== Pseudomonas aeruginosa PA1641 (Lipoprotein) ==

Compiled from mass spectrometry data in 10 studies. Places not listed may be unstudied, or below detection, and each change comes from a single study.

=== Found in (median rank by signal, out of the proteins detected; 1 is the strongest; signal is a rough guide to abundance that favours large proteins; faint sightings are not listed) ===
- cultured cells (Pseudomonas aeruginosa with Pseudomonas phage phiKZ) [rank 820 of 2700 (1 study)]
- cultured cells [rank 1200 of 3300 (6 studies, 1000 to 1600)]
- cultured cells (Pseudomonas aeruginosa with Pseudomonas phage WCHPA-P1) [rank 1400 of 3400 (1 study)]

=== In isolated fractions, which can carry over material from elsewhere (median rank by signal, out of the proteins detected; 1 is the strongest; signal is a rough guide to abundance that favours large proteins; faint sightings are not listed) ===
- cultured cells, extracellular vesicles [rank 380 of 1800 (1 study)]

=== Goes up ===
- hydrogen peroxide (2 h) vs untreated 2 h control, in Pseudomonas aeruginosa clinical isolate LESB58 grown in cation-adjusted Mueller-Hinton broth: 1.7x (n=4)
- carbenicillin (4 h) vs untreated 4 h control, in Pseudomonas aeruginosa clinical isolate LESB58 grown in cation-adjusted Mueller-Hinton broth: 4x (n=4)
- oxaborole-resistant mutant 7 vs wild type, in Pseudomonas aeruginosa cultured in LB medium to early stationary phase: 1.7x (n=4)
- 10 µM D3 vs DMSO, in Pseudomonas aeruginosa PAO1 cells: 2.7x (n=4)